Title: PF3D7_0918600 (DNA 3'-5' helicase), Plasmodium falciparum [Q8I2W7]

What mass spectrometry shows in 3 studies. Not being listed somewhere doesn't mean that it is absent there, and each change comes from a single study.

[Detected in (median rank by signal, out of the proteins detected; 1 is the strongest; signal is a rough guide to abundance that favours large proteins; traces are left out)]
asexual blood stage (Plasmodium falciparum with Homo sapiens) | rank 2700 of 5900 (1 study)
gametocytes | rank 2500 of 4300 (1 study)
cultured cells | rank 2400 of 3800 (2 studies, 2300 to 2500)

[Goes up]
Plasmodium falciparum IGP2 gametocytes in cultured human red blood cells | DPL deletion vs wild type, day 9 | 1.6-fold (n=4)